# Signal recognition particle 54 kDa protein (NCU09696), Neurospora crassa

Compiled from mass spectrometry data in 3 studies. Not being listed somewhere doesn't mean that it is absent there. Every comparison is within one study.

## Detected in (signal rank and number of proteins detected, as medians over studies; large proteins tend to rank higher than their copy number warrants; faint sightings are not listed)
* conidia | no. 1100 of 3600 (1 study)
* mycelium | no. 1200 of 3600 (1 study)
* cultured cells | no. 1200 of 3200 (2 studies, 1000 to 1300)